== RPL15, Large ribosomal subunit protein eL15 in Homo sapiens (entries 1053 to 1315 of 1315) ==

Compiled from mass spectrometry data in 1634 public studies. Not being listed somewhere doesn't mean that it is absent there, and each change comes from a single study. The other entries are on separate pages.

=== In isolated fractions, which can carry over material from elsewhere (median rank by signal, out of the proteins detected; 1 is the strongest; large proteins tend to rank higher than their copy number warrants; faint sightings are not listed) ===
- REH cells, cell surface  rank 360 of 2300 (1 study)
- skin, soluble ECM extract  rank 210 of 700 (1 study)
- KOPN-8 cells, cell surface  rank 360 of 2100 (1 study)
- K562 cells, lysosomal insoluble fraction  rank 470 of 3600 (1 study)
- ascites, extracellular vesicles  rank 380 of 2400 (2 studies, 290 to 470)
- OMM2.5 cells, extracellular vesicles  rank 310 of 1600 (1 study)
- myoblasts, membranes  rank 430 of 3000 (1 study)
- breast cancer bone metastatic cells, Dact1 condensates  rank 260 of 1100 (1 study)
- T47D cells, mitochondria  rank 360 of 2100 (1 study)
- OE21 cells, culture medium  rank 280 of 1200 (1 study)
- MM.1S cells, cell surface  rank 430 of 2900 (1 study)
- LoVo cells, extracellular vesicles  rank 350 of 2000 (1 study)
- C91/PL cells, virions (Homo sapiens with Human T-lymphotropic virus 1)  rank 360 of 2100 (1 study)
- RS4;11 cells, cell surface  rank 410 of 2600 (1 study)
- CD4+ T cells, extracellular vesicles  rank 260 of 1000 (1 study)
- K562 cells, lysosomes  rank 520 of 3700 (1 study)
- T24 cells, extracellular matrix  rank 250 of 880 (1 study)
- HEK293 cells, mitochondria  rank 480 of 3100 (6 studies, 59 to 570)
- iPSC-derived cortical neurons, insoluble fraction  rank 490 of 3200 (1 study)
- U937 cells, culture medium  rank 390 of 2100 (1 study)
- Caco-2 cells, culture medium  rank 380 of 2000 (1 study)
- MDA-MB-231 cells, mitochondria  rank 400 of 2100 (1 study)
- glomerulus, extracellular matrix-enriched fraction  rank 290 of 1100 (1 study)
- HEK293 cells, chromatin  rank 600 of 4500 (1 study)
- HAP1 cells, nucleus  rank 460 of 2400 (1 study)
- liver, RIPA-insoluble fraction  rank 370 of 1600 (1 study)
- placenta, extracellular matrix  rank 310 of 1100 (1 study)
- MRC-5 cells, membranes  rank 500 of 2800 (1 study)
- HL-60 cells, SMA-resistant membranes  rank 360 of 1400 (1 study)
- keratinocytes, integrin adhesion complexes  rank 360 of 1500 (1 study)
- retina, extracellular vesicles  rank 340 of 1300 (1 study)
- iPSC-derived astrocytes, extracellular vesicles  rank 590 of 3600 (1 study)
- coronary artery endothelial cells, nucleus  rank 330 of 1200 (1 study)
- lung adenocarcinoma cell lines, membranes  rank 460 of 2200 (1 study)
- AMO-1 cells, cell surface  rank 510 of 2600 (3 studies, 170 to 570)
- naive pluripotent stem cells, chromatin  rank 740 of 5600 (1 study)
- retinal pigment epithelium, mitochondria-enriched fraction  rank 640 of 4100 (1 study)
- pancreatic cancer cell lines, culture medium  rank 420 of 1800 (1 study)
- A549 cells, early endosomes (Homo sapiens with Influenza A virus)  rank 870 of 7400 (1 study)
- LNCaP cells, extracellular vesicles  rank 630 of 3800 (1 study)
- fetal cortex cerebroids, cellular CHAPS-soluble fraction  rank 540 of 2700 (1 study)
- BJ fibroblasts, protein aggregates  rank 400 of 1500 (1 study)
- liver, RIPA-soluble fraction  rank 490 of 2200 (1 study)
- trophectoderm stem cells, extracellular vesicles  rank 490 of 2300 (1 study)
- HUVEC, extracellular matrix deposit  rank 430 of 1700 (1 study)
- PC-3 cells, extracellular vesicles  rank 630 of 3600 (1 study)
- IMR-90 cells, lysosomes  rank 380 of 1300 (1 study)
- cerebral cortex, microvessels  rank 820 of 6100 (1 study)
- HaCaT cells, culture medium  rank 390 of 1300 (1 study)
- breast adipose tissue, extracellular vesicles  rank 520 of 2300 (1 study)
- fetal cortex cerebroids, insoluble extracellular matrix fraction  rank 550 of 2500 (1 study)
- MDA-MB-231 cells, sheddome supernatant  rank 500 of 2100 (1 study)
- HCT116 cells, extracellular vesicles  rank 480 of 1800 (1 study)
- COLO 205 cells, extracellular vesicles  rank 510 of 2100 (1 study)
- brain microvascular endothelial cells, extracellular vesicles  rank 530 of 2200 (2 studies, 220 to 840)
- fibroblasts, nucleus  rank 940 of 6600 (1 study)
- RPE1 cells, chromatin  rank 790 of 4600 (1 study)
- PANC-1 cells, extracellular vesicles  rank 590 of 2500 (1 study)
- fibroblasts, nucleus (Homo sapiens with Murine respirovirus)  rank 970 of 6600 (1 study)
- induced pluripotent stem cells, culture medium  rank 470 of 1600 (1 study)
- HEK293 cells, soluble fraction  rank 820 of 4300 (1 study)
- P493-6 cells, membranes  rank 660 of 2700 (1 study)
- Man-13 embryonic stem cells, culture medium  rank 610 of 2300 (1 study)
- pancreatic stellate cells, culture medium  rank 590 of 2100 (1 study)
- myeloma plasma cells, cell surface  rank 590 of 2000 (1 study)
- angular gyrus, Sarkosyl-soluble fraction  rank 840 of 4000 (1 study)
- SiHa cells, cytoplasm  rank 620 of 2200 (1 study)
- HEK293T cells, mitochondria  rank 720 of 2800 (3 studies, 610 to 740)
- bronchial epithelial cells, mucus  rank 870 of 4000 (1 study)
- nasal epithelial cells, mucus  rank 870 of 4000 (1 study)
- HBEC34-KT cells, culture medium  rank 1000 of 5000 (1 study)
- A549 cells, late endosomes (Homo sapiens with Influenza A virus)  rank 1200 of 7200 (1 study)
- K562 cells, mitochondria  rank 820 of 3100 (1 study)
- NCI-H358 cells in decellularized lung scaffold, extracellular matrix extract (Homo sapiens with Rattus norvegicus)  rank 840 of 3000 (1 study)
- PC-3 cells, membranes  rank 1200 of 4600 (1 study)
- angular gyrus, sarkosyl-insoluble fraction  rank 1100 of 4000 (1 study)
- hippocampus, lysis buffer extract  rank 1200 of 4300 (1 study)
- spinal cord, synaptoneurosomes  rank 1400 of 5500 (1 study)
- cerebral cortex, synaptoneurosomes  rank 1600 of 5400 (1 study)

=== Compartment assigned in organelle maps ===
- ribosome  Flp-In 293 cells, U2OS cells, SGBS adipocytes, THP-1 cells, iNeurons, CFBE41o- cells

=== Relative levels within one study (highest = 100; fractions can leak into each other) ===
- thyroid cancer cells 100, pleura cancer cell lines 86, biliary tract cancer cell lines 73, kidney cancer cell lines 72, down to autonomic ganglia cancer cell lines 37
- induced pluripotent stem cells 100, neural progenitor cells 50, cortical neurons 49
- SU.86.86 cells 100, KYSE-270 cells 81, TT cells 52, COR-L24 cells 34
- fractions of trophectoderm stem cells: nanovesicles 100, whole 46, extracellular vesicles 38
- pelvis 100, vertebra 41, skull 32
- BLM cells 100, LPS141 cells 91, SK-MEL-147 cells 91, NCI-H2030 cells 83, down to K562 cells 33
- SW1990 cells 100, PANC-1 cells 75, Panc 10.05 cells 67, MIA PaCa-2 cells 58, down to AsPC-1 cells 47
- pancreatic stellate cells 100, PANC-1 and stellate cell co-culture 28, PANC-1 cells 14
- pancreatic stellate cells 100, PANC-1 cells 27, PANC-1 and stellate cell co-culture 23
- bone marrow reticulocytes 100
- fractions of HEK293T cells: microsomes 100, whole 19, REEP5-positive ER membrane vesicles 15
- fractions of HEK293T cells: microsomes 100, SEC61b-positive ER membrane vesicles 17, whole 14
- fractions of MDA-MB-231 cells: small extracellular vesicles 100, blebbisomes 91, large extracellular vesicles 46, motile vesicles 45

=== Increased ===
- PeS-9 (4 µM, 48 h) vs DMSO vehicle, in human 22Rv1 prostate cancer cells: 2-fold (n=3)
- gemcitabine (20 nM, 24 h) vs untreated, in human A375 melanoma cells: 2.1-fold (n=3)
- interferon-gamma vs untreated, in immortalized fetal human astrocytes (SV40): 1.9-fold (n=3)
- EBV infection (2 days) vs uninfected, in primary B cells isolated from human peripheral blood and cultured: 1.4-fold (n=3)
- 7 days storage vs immediate processing, citrate tube, in large extracellular vesicles isolated from blood plasma of healthy adults: quantified only in Citrate 7 d (n=3)
- 50 µM morphine (24 h) vs untreated, in primary human brain microvascular endothelial cells grown in culture: 1.8-fold (n=3)
- 48 h after BCR stimulation vs before stimulation, in primary chronic lymphocytic leukemia B cells from peripheral blood of patients, cultured ex vivo: quantified only in 48 h (n=6)
- 96 h after BCR stimulation vs before stimulation, in primary chronic lymphocytic leukemia B cells from peripheral blood of patients, cultured ex vivo: quantified only in 96 h (n=6)
- Barrett's esophagus vs normal esophagus, in esophageal biopsies from humans: 3.1-fold (n=5)
- HSV-1 infection 36 h vs 0 h, in human gingival fibroblasts cultured in vitro: 1.6-fold (n=3)
- MG132 vs DMSO in cysteine-free medium, in human HEK293T cells: 2.7-fold (n=4)
- HNF4A DNA-binding domain deletion vs wild type, at day 16, in immature hepatocytes (day 16 of differentiation) derived from human embryonic stem cells: 1.6-fold (n=4)
- 50 µM mitragynine (24 h) vs DMSO vehicle, in human HT-29 colorectal adenocarcinoma cells: 1.6-fold (n=5)
- aneurysm tissue without thrombus vs control aorta, in infrarenal abdominal aorta tissue from human adults: 2-fold (n=5)
- JC polyomavirus infection (day 14) vs mock infection, in small extracellular vesicles from the supernatant of human iPSC-derived astrocytes: 2.3-fold (n=4)
- JC polyomavirus infection (day 21) vs mock infection, in small extracellular vesicles from the supernatant of human iPSC-derived astrocytes: 2.3-fold (n=4)
- day 1 vs day 0 of doxycycline-induced NGN3 differentiation, in human NGN3-inducible iPSC-derived neurons (NGN3m line) differentiated in culture: 1.5-fold (n=3)
- severe alcohol-related hepatitis vs healthy liver, in RIPA-insoluble protein fraction of human liver tissue: 2.3-fold (n=11)
- MALAT1 knockdown vs negative control, in human LM3 hepatocellular carcinoma cells: 2.1-fold (n=3)
- formalin-fixed paraffin-embedded vs fresh frozen preservation, in WHO grade I meningioma tumour tissue from patients: 2.3-fold (n=8)
- 48 h after enzymatic dissociation vs undissociated monolayer, in human induced pluripotent stem cell-derived retinal pigment epithelium monolayers: 1.8-fold (n=3)
- psoriatic lesional skin vs healthy skin, in skin biopsies of human volunteers and psoriasis patients: 1.6-fold (n=5)
- lesional vs normally looking skin of psoriasis patients, in skin biopsies of human volunteers and psoriasis patients: 1.6-fold (n=5)
- primary ciliary dyskinesia vs cystic fibrosis before therapy, in sputum of adults and adolescents: 1.8-fold (n=29)
- primary ciliary dyskinesia vs cystic fibrosis on elexacaftor/tezacaftor/ivacaftor therapy, in sputum of adults and adolescents: 1.8-fold (n=29)
- Semliki Forest virus infection vs mock, in human THP-1 cells: 2.4-fold (n=4)
- M1 polarisation (IFN-γ and LPS) vs unpolarised M0, in serum-free conditioned medium from PMA-differentiated human THP-1 macrophages: 1.9-fold (n=3)
- lytic reactivation vs latent, both UV-crosslinked, in XRNAX interphase extracts from KSHV-infected human TREx-BCBL1-RTA cells: 2.2-fold (n=2)

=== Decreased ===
- term vs second trimester gestation, in extracellular vesicles isolated from human amniotic fluid: 1.8-fold (n=6)
- HIV-1 and SARS-CoV-2 co-infection vs mock, in primary human brain astrocytes cultured from healthy cortical tissue: 1.4-fold (n=3)
- 24 h after induction vs uninduced, both DMSO vehicle, in chromatin fraction of human BLaER1 cells: 1.7-fold (n=3)
- prototypic OROV BeAn infection vs mock, in brain organoids derived from human induced pluripotent stem cells: 2.8-fold (n=3)
- novel reassortant OROV infection vs mock, in brain organoids derived from human induced pluripotent stem cells: 2.2-fold (n=3)
- BT-549 triple-negative breast cancer cells vs non-tumorigenic MCF-10A cells, in human BT-549 breast cancer cells vs human MCF-10A breast epithelial cells: 1.7-fold (n=9)
- TWS119 (7 µmol/L) vs DMSO, in chronically stimulated human primary CD8+ T cells expanded in culture: 5.2-fold (n=3)
- day 25 vs day 0 of differentiation, in human cerebral organoids derived from stem cells: 1.4-fold (n=4)
- day 43 vs day 0 of differentiation, in human cerebral organoids derived from stem cells: 1.5-fold (n=4)
- day 70 vs day 0 of differentiation, in human cerebral organoids derived from stem cells: 1.8-fold (n=4)
- day 120 vs day 0 of differentiation, in human cerebral organoids derived from stem cells: 1.9-fold (n=4)
- cortical organoids (IDMA medium) vs undifferentiated iPSCs, in 10-week cortical organoids differentiated from human induced pluripotent stem cells vs human induced pluripotent stem cells (UCLiOO017-A-1 line): 1.6-fold (n=3)
- FBL knockdown vs scrambled control, 96 h, in cultured human cells: 1.4-fold (n=3)
- 14 days of differentiation (PBS) vs undifferentiated, in human neural stem cells differentiated in culture for 14 days vs human neural stem cells in culture: 1.9-fold (n=3)
- 30 days of differentiation vs undifferentiated stem cells, in human neocortex-derived neuroepithelial stem cell cultures: 1.8-fold (n=3)
- 60 days of differentiation vs undifferentiated stem cells, in human neocortex-derived neuroepithelial stem cell cultures: 2.1-fold (n=3)
- 90 days of differentiation vs undifferentiated stem cells, in human neocortex-derived neuroepithelial stem cell cultures: 2.4-fold (n=3)
- 120 days of differentiation vs undifferentiated stem cells, in human neocortex-derived neuroepithelial stem cell cultures: 1.7-fold (n=2)
- embryoid body differentiation vs undifferentiated stem cells, in embryoid bodies differentiated from human H9 embryonic stem cells vs human H9 embryonic stem cells: 1.4-fold (n=3)
- embryoid body differentiation vs undifferentiated stem cells, in embryoid bodies differentiated from human HS980 embryonic stem cells vs human HS980 embryonic stem cells: 1.4-fold (n=3)
- neoplastic parenchyma vs histologically healthy acinar parenchyma, in microdissected parenchymal regions of pancreas from pancreatic ductal adenocarcinoma patients: 2-fold (n=9)
- heat shock vs control, in crude chromatin fraction of human HEK293 cells: 1.7-fold (n=3)
- day 12 of hepatogenic differentiation vs day 0 undifferentiated, in human induced pluripotent stem cells undergoing hepatogenic differentiation: 2-fold (n=4)
- day 12 of HC3X differentiation vs day 0 undifferentiated, in human induced pluripotent stem cells undergoing hepatogenic differentiation: 2.3-fold (n=4)
- day 20 of HC3X differentiation vs day 0 undifferentiated, in human induced pluripotent stem cells undergoing hepatogenic differentiation: 2.5-fold (n=4)
- Torin2 (24 h) vs DMSO, in human HMC3 microglial cells: 1.6-fold (n=3)
- LYN knockout vs wild type, in secreted proteins in serum-free conditioned medium of human HS-5 bone marrow stromal cells: quantified only in LYN WT (n=3)
- SARS-CoV infection (24 h) vs mock, in human Huh7 hepatoma cells: 1.9-fold (n=3)
- SARS-CoV infection (48 h) vs mock, in human Huh7 hepatoma cells: 1.8-fold (n=3)
- poliovirus (3 h) vs mock, in polysomes isolated from human Huh7 cells: 1.9-fold (n=3)
- poliovirus (4 h) vs mock, in polysomes isolated from human Huh7 cells: 1.6-fold (n=3)
- day 7 vs day 0 of differentiation, in human imBMEP-A immortalized bone marrow erythroid progenitor cells: 2.3-fold (n=8)
- induced hepatocytes vs iPSCs, both control, in induced hepatocytes differentiated from human iPSCs in culture vs human induced pluripotent stem cells: 2.2-fold (n=5)
- day 2 vs day 0 of neuronal differentiation, in H9 human embryonic stem cells differentiating into induced neurons by NGN2 induction: 1.4-fold (n=2)
- day 4 vs day 0 of neuronal differentiation, in H9 human embryonic stem cells differentiating into induced neurons by NGN2 induction: 1.7-fold (n=2)
- day 6 vs day 0 of neuronal differentiation, in H9 human embryonic stem cells differentiating into induced neurons by NGN2 induction: 1.9-fold (n=2)
- day 8 vs day 0 of neuronal differentiation, in H9 human embryonic stem cells differentiating into induced neurons by NGN2 induction: 1.9-fold (n=2); this study has 2 more such comparisons
- 9 days of differentiation vs undifferentiated iPSCs, in human iPSC-derived NGN2-induced glial-free excitatory neurons (igNeurons) differentiated from iPSCs: 6.3-fold (n=3)
- day 40 neurons vs undifferentiated iPSCs, in human iPSC-derived NGN2-induced glial-free excitatory neurons (igNeurons) differentiated from iPSCs: 5.2-fold (n=3)
- day 7 of neuronal induction vs undifferentiated iPSCs, in human iPSC-derived cells carrying doxycycline-inducible NGN2, cultured feeder-free: 1.9-fold (n=3)
- day 14 of neuronal induction vs undifferentiated iPSCs, in human iPSC-derived cells carrying doxycycline-inducible NGN2, cultured feeder-free: 1.9-fold (n=3)
- day 17 of differentiation vs day 0, in human induced pluripotent stem cells differentiated into keratinocytes in culture: 1.8-fold (n=5)
- day 7 of neuronal differentiation vs undifferentiated iPSCs, in human KOLF2.1J iPSCs differentiated into neurons in culture: 2.6-fold (n=5)
- day 10 of neuronal differentiation vs undifferentiated iPSCs, in human KOLF2.1J iPSCs differentiated into neurons in culture: 3.3-fold (n=5)
- day 14 of neuronal differentiation vs undifferentiated iPSCs, in human KOLF2.1J iPSCs differentiated into neurons in culture: 3.7-fold (n=5)
- day 21 of neuronal differentiation vs undifferentiated iPSCs, in human KOLF2.1J iPSCs differentiated into neurons in culture: 3-fold (n=5)
- day 28 of neuronal differentiation vs undifferentiated iPSCs, in human KOLF2.1J iPSCs differentiated into neurons in culture: 2.3-fold (n=5)
- day 7 of differentiation vs day 0 iPSCs, in human Ff-I01 iPSCs differentiated into hepatocyte-like cells in 2D culture: 2.4-fold (n=3)
- day 9 of differentiation vs day 0 iPSCs, in human Ff-I01 iPSCs differentiated into hepatocyte-like cells in 2D culture: 1.9-fold (n=3)
- day 11 of differentiation vs day 0 iPSCs, in human Ff-I01 iPSCs differentiated into hepatocyte-like cells in 2D culture: 2.1-fold (n=3)
- day 13 of differentiation vs day 0 iPSCs, in human Ff-I01 iPSCs differentiated into hepatocyte-like cells in 2D culture: 2.5-fold (n=3); this study has 2 more such comparisons
- apical-out suspension culture vs Matrigel culture, both in differentiation medium for 6 days, in human jejunal enteroids derived from adult stem cells: 1.6-fold (n=4)
- differentiation day 1 (24 h) vs proliferating myoblasts (day -1), in immortalized human KM155C25 skeletal muscle satellite cells: 1.4-fold (n=3)
- differentiation day 2 (48 h) vs proliferating myoblasts (day -1), in immortalized human KM155C25 skeletal muscle satellite cells: 1.4-fold (n=3)
- differentiation day 3 (72 h) vs proliferating myoblasts (day -1), in immortalized human KM155C25 skeletal muscle satellite cells: 1.9-fold (n=3)
- differentiation day 4 (96 h) vs proliferating myoblasts (day -1), in immortalized human KM155C25 skeletal muscle satellite cells: 2-fold (n=3)
- day 15 of differentiation vs day 0, wild type, in human LUHMES cells differentiated towards neurons in culture: 2.2-fold (n=3)
- co-culture with neural progenitor cells vs spheroids alone, in human MCF-7 breast cancer cells FACS-sorted from 3D spheroids: 1.8-fold (n=4)
- palbociclib (7 days) vs DMSO, in serum-containing medium, in human MDA-MB-231 breast cancer cells: 1.6-fold (n=2)
- palbociclib (7 days) vs DMSO, serum-free medium for the last 24 h, in human MDA-MB-231 breast cancer cells: 1.3-fold (n=3)
- palbociclib (7 days) vs DMSO, in serum-free culture medium of human MDA-MB-231 breast cancer cells: 1.6-fold (n=3)
- MDA-MB-231 triple-negative breast cancer cells vs non-tumorigenic MCF-10A cells, in human MDA-MB-231 breast cancer cells vs human MCF-10A breast epithelial cells: 1.7-fold (n=9)
- 100 nM crenolanib vs DMSO control, in extracellular vesicles secreted by human MOLM-14 acute myeloid leukemia cells: 2.8-fold (n=3)
- 10 nM crenolanib plus 50 nM HPI-1 vs DMSO control, in extracellular vesicles secreted by human MOLM-14 acute myeloid leukemia cells: 2.6-fold (n=3)
- differentiation time point 10 vs time point 1, in human iPSC-derived patterned motor neurons: 2.3-fold (n=2)
- neural progenitor cells vs pluripotent stem cells, in neural progenitor cells differentiated from human induced pluripotent stem cells vs human induced pluripotent stem cells: 2-fold (n=6)
- day 21 neural stem cells vs day 0 iPSCs, in 3D neural stem cell spheroids derived from human SBAD2 iPSCs by neural induction vs human SBAD2 induced pluripotent stem cells: 2-fold (n=5)
- acinar cell carcinoma vs normal, in formalin-fixed paraffin-embedded pancreas tissue from people: 1.7-fold (n=9)
- pancreatoblastoma vs normal, in formalin-fixed paraffin-embedded pancreas tissue from people: 1.6-fold (n=9)
- pancreatic ductal adenocarcinoma vs normal, in formalin-fixed paraffin-embedded pancreas tissue from people: 3.2-fold (n=9)
- 5 uM brequinar (24 h) vs DMSO, in human PaTu-8902 pancreatic cancer cells: 2.2-fold (n=3)
- 500 nM brequinar (7 days) vs DMSO, in human PaTu-8902 pancreatic cancer cells: 1.5-fold (n=3)
- 5 uM brequinar (7 days) vs DMSO, in human PaTu-8902 pancreatic cancer cells: 1.8-fold (n=3)
- 5 uM brequinar (24 h) vs DMSO, in human PaTu-8988T pancreatic cancer cells: 1.7-fold (n=3)
- PDIA1 knockdown vs scrambled control, in human prostate cancer cells: 2.2-fold (n=5)
- day 8 vs day 0 of neuronal induction, 2D culture, in human ReNcell neural stem cells differentiated into neurons: 1.3-fold (n=2)
- day 18 vs day 0 of neuronal induction, 2D culture, in human ReNcell neural stem cells differentiated into neurons: 1.3-fold (n=2)
- retinoic acid in 10% FBS for 6 days vs undifferentiated, in human SH-SY5Y neuroblastoma cells: 1.5-fold (n=3)
- retinoic acid then retinoic acid plus TPA in 10% FBS for 6 days vs undifferentiated, in human SH-SY5Y neuroblastoma cells: 1.8-fold (n=3)
- retinoic acid in 3% FBS for 6 days vs undifferentiated, in human SH-SY5Y neuroblastoma cells: 1.7-fold (n=3)
- retinoic acid then retinoic acid plus TPA in 3% FBS for 6 days vs undifferentiated, in human SH-SY5Y neuroblastoma cells: 1.7-fold (n=3)
- 500 nM decitabine vs untreated, in human SKOV3-IP1 ovarian cancer cells: 1.5-fold (n=3)
- periprosthetic joint infection vs non-infectious arthroplasty failure, in sonicate fluid from arthroplasty components removed at revision surgery from people: 1.9-fold (n=24)
- MZ1-resistant vs parental, in human SUM159 breast cancer cells: 1.7-fold (n=4)
- oxaliplatin vs untreated, both with scramble siRNA, in human SW620 colorectal cancer cells: 2.1-fold (n=3)
- oxaliplatin vs untreated, both with OGT knockdown, in human SW620 colorectal cancer cells: 2.4-fold (n=3)
- PMA-differentiated M0 macrophages vs undifferentiated THP-1 monocytes, in PMA-differentiated human THP-1 macrophages vs human THP-1 cells: 1.6-fold (n=3)
- DON vs untreated, in human U1 promonocytic cells latently infected with HIV-1: 1.6-fold (n=3)
- DON plus prostratin vs untreated, in human U1 promonocytic cells latently infected with HIV-1: 1.8-fold (n=3)
- DON vs untreated, in human U937 promonocytic cells: 1.8-fold (n=3)
- DON plus prostratin vs untreated, in human U937 promonocytic cells: 1.9-fold (n=3)
- osteoblastic vs osteolytic prostate cancer bone metastasis, in decalcified lumbar vertebral cancellous bone from human cadavers: 1.8-fold (n=14)
- aging vs control, in human WI-38 fibroblast cells: 1.6-fold
- miR-141 overexpression vs scrambled control, in human WPMY-1 prostate stromal cells: 1.9-fold (n=3)

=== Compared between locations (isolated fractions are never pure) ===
- adipocyte-fraction EVs vs stromal vascular fraction EVs, in Homo sapiens extracellular vesicles: 4-fold higher (n=11)
- P1 subpopulation vs unfractionated bulk sEVs, in Homo sapiens cardiac progenitor cells extracellular vesicles: 3.1-fold lower (n=4)
- P1 vs P2 subpopulation, in small extracellular vesicles from human cardiac progenitor cell cultures, SEC-separated: 2.4-fold lower (n=4)
- nucleus vs cytosol, resting cells, in Homo sapiens CD4+ T cells: 1.6-fold lower (n=3)
- nucleus vs cytoplasm in mock-infected cells, in Homo sapiens cultured cells: 1.7-fold higher (n=4)
- cultured fibroblasts vs cultured keratinocytes, in Homo sapiens: 1.9-fold higher (n=5)
- exomeres vs extracellular vesicle pellet, 2D culture, in conditioned medium of human DiFi colorectal cancer cells: 5.8-fold lower (n=3)
- supermeres vs extracellular vesicle pellet, 2D culture, in conditioned medium of human DiFi colorectal cancer cells: quantified only in EV pellet 2D (n=3)
- exomeres vs extracellular vesicle pellet, 3D culture, in conditioned medium of human DiFi colorectal cancer cells: 7.1-fold lower (n=3)
- supermeres vs extracellular vesicle pellet, 3D culture, in conditioned medium of human DiFi colorectal cancer cells: quantified only in EV pellet 3D (n=3)
- FOXJ1-positive vs FOXJ1-negative epithelium, in laser-microdissected epithelial cells from human fallopian tube lesions and high-grade serous carcinoma: 1.5-fold lower (n=25)
- foreskin fibroblasts vs HS980 embryonic stem cells, in Homo sapiens: 1.3-fold lower (n=3)
- yellow vs red HAVOC partition, in FFPE IDH-wild-type glioblastoma tissue sections: 1.5-fold lower (n=3)
- plasma membrane vs crude membrane in hCMEC/D3 cells, in Homo sapiens hCMEC/D3 cells: 1.5-fold lower (n=3)
- nuclear fraction vs cytoplasmic fraction, in Homo sapiens HEK293F cells: 2-fold lower (n=4)
- microsomes vs cell lysate, in human HEK293T cells expressing cleavable epitope-tagged REEP5: 5-fold higher (n=3)
- microsomes vs cell lysate, in human HEK293T cells expressing cleavable epitope-tagged SEC61b: 6.9-fold higher (n=3)
- 30,000 g pellet vs 10,000 g pellet, in extracellular vesicles from conditioned medium of human Jurkat cells: 1.7-fold lower (n=3)
- low-density vs normal-density neutrophils, both from G-CSF-treated donors, in Homo sapiens: 2.5-fold higher (n=6)
- low-density vs normal-density neutrophils, both after surgery, in Homo sapiens: 2.6-fold higher (n=4)
- MoVes vs small EVs, in extracellular vesicles from human MDA-MB-231 breast cancer cells: 2.1-fold lower (n=3)
- monocytes vs CD8+ T cells, in Homo sapiens: 1.5-fold lower (n=4)
- extracellular vesicle fraction vs soluble factor fraction, in serum-free conditioned medium of human MRC5 lung fibroblasts: 3-fold higher (n=5)
- islets vs exocrine tissue, non-pregnant, in Homo sapiens: 2.1-fold lower (n=6)
- stroma vs tumor epithelium, in Homo sapiens: 1.8-fold lower (n=15)
- PC3 vs 22RV1 cells, both vehicle controls in full medium, in Homo sapiens: 2.2-fold higher (n=2)
- SCC-25 cells vs HSC-6 cells, in Homo sapiens: 1.9-fold higher (n=3)
- skull vs pelvis, in Homo sapiens: 2.8-fold lower (n=15)
- small extracellular vesicles vs cell lysate, in human SW480 colorectal cancer cells: 5.7-fold lower (n=3)
- large extracellular vesicles vs cell lysate, in human SW480 colorectal cancer cells: 7.5-fold lower (n=3)
- small extracellular vesicles vs cell lysate, in human SW620 colorectal cancer cells: 48-fold lower (n=3)
- large extracellular vesicles vs cell lysate, in human SW620 colorectal cancer cells: 11-fold lower (n=3)
- whole adipose tissue vs stromal vascular fraction, in Homo sapiens: 1.6-fold lower (n=7)

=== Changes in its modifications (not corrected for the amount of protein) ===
- K56 ubiquitination (diGly remnant on lysine) (P61313): CCNF knockout vs wild type, in human SH-SY5Y cells: 2.2-fold higher (n=4)
- S100 phosphorylation (P61313): 10% serum (10 min) vs untreated, in human ML-1 cells: 6.9-fold lower (n=4)
- S34 phosphorylation (P61313): MRTX1257 (72 h) vs DMSO, in human NCI-H358 lung cancer cells: 1.4-fold lower (n=4)
- S34 phosphorylation (P61313): PIM3 overexpression vs control, in human liver cancer cells: 1.5-fold lower (n=3)
- S34 phosphorylation (P61313): cisplatin for 24 h vs untreated, V5 control cells, in human OVCAR5 ovarian cancer cells: quantified only in V5 untreated (n=4)
- S34 phosphorylation (P61313): vvDD-IL2 vaccinia virus infection vs mock, in human PANC-1 pancreatic carcinoma cells: 1.8-fold lower (n=4)
- S34 phosphorylation (P61313): DYRK1A(WT)-SFB overexpression vs parental, in human RPE-1 retinal pigment epithelial cells: 1.5-fold higher (n=4)
- S34 phosphorylation (P61313): kinase-dead DYRK1A(K188R)-SFB vs wild-type DYRK1A-SFB overexpression, in human RPE-1 retinal pigment epithelial cells: 1.9-fold lower (n=4)
- S97 phosphorylation (P61313): cisplatin for 24 h vs untreated, V5 control cells, in human OVCAR5 ovarian cancer cells: quantified only in V5 untreated (n=4)
- S97 phosphorylation (P61313): cisplatin for 24 h vs untreated, V5-CT45 cells, in human OVCAR5 ovarian cancer cells: 2.1-fold lower (n=4)
- S97 phosphorylation (P61313): USP7 inhibitor (4 h) vs untreated, in human retinal pigment epithelial cells: 1.5-fold higher (n=2)
- S97 phosphorylation (P61313): DYRK1B-SFB overexpression (doxycycline, 36 h) vs DYRK1B control line, in human RPE1 epithelial cells: 1.3-fold higher (n=2)
- T197 phosphorylation (P61313): activation for 6 h vs unstimulated, in human Jurkat T cells: 1.8-fold lower (n=3)
- T197 phosphorylation (P61313): vvDD-IL2 vaccinia virus infection vs mock, in human PANC-1 pancreatic carcinoma cells: 1.9-fold lower (n=4)
- Y59 tyrosine phosphorylation (P61313): CSK inhibitor (15 min) vs DMSO, in human TMD8 B-cell lymphoma cells: 1.9-fold lower (n=3)